mtch-1 (MiTochondrial Carrier Homolog) in Caenorhabditis elegans

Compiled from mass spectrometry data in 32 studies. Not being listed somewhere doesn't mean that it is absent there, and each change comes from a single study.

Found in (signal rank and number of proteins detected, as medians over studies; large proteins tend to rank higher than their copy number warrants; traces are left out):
• whole body (Caenorhabditis elegans with Salmonella enterica)  no. 94 of 320 (1 study)
• dauer larva  no. 300 of 3100 (1 study)
• whole body  no. 450 of 4700 (7 studies, 100 to 1100)
• adult worm  no. 340 of 2100 (1 study)
• gonad  no. 400 of 2500 (1 study)
• larva  no. 540 of 3300 (1 study)
• L4 larva  no. 420 of 1700 (1 study)
• whole worm  no. 410 of 1400 (1 study)
• germline  no. 290 of 720 (1 study)
• young adult  no. 670 of 3000 (4 studies, 500 to 1300)
• whole animal  no. 840 of 4300 (5 studies, 130 to 1900)
• intestine  no. 640 of 2100 (1 study)
• whole organism  no. 990 of 4100 (6 studies, 290 to 1900)
• embryo  no. 1000 of 1900 (1 study)

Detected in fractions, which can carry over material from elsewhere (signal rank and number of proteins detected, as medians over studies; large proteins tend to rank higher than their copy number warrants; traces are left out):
• whole animal, polysomes  no. 230 of 2900 (1 study)
• whole animal, insoluble fraction  no. 390 of 3900 (1 study)
• whole-animal lysate, insoluble fraction  no. 490 of 2700 (1 study)
• whole-animal lysate, soluble fraction  no. 910 of 4000 (1 study)

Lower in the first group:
• whole daf-2(e1370) mutant Caenorhabditis elegans larvae | L3 larvae (exiting dauer) vs dauer larvae | 2.1× (n=3)
• soluble fraction of lysate from non-synchronized hsp-17 deletion Caenorhabditis elegans heated at 37 °C | added Sip1 vs no added chaperone | 1.7× (n=4)
• whole adult C. elegans worms | day 5 vs day 1 of adulthood, wild type | 1.6× (n=4)
• whole adult C. elegans worms | day 15 vs day 1 of adulthood, wild type | 1.6× (n=4)

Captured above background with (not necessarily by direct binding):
• immunoprecipitates from wild-type Caenorhabditis elegans at day 5 of adulthood | anti-Lys48-linked polyubiquitin IP vs anti-FLAG control IP | quantified only in K48 polyUb IP (n=3)
• anti-GFP immunoprecipitates from Caenorhabditis elegans animals | ENDU-2::EGFP pull-down vs control pull-down | quantified only in ENDU-2 IP (n=2)